Mesocricetus auratus Ncdn, Neurochondrin

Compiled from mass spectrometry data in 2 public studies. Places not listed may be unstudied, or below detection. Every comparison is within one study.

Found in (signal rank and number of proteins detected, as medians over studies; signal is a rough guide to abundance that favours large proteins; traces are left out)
• inferior colliculus	#230 of 5000 (1 study)
• BHK-21 cells	#3800 of 7000 (1 study)

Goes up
• 4 °C cold exposure vs 37 °C — hamster BHK-21 fibroblast cells — 1.4-fold (n=4)